Hex2Cer 18:1;O2/25:1

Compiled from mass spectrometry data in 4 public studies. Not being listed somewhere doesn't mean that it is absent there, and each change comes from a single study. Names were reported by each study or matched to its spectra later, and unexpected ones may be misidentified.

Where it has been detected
  superior frontal grey matter (Homo sapiens): 1 study
  superior frontal white matter (Homo sapiens): 1 study
  superior parietal grey matter (Homo sapiens): 1 study
  superior parietal white matter (Homo sapiens): 1 study
  A375 cells (Homo sapiens): 1 study
  hippocampus (Homo sapiens): 1 study
  MIA PaCa-2 cells (Homo sapiens): 1 study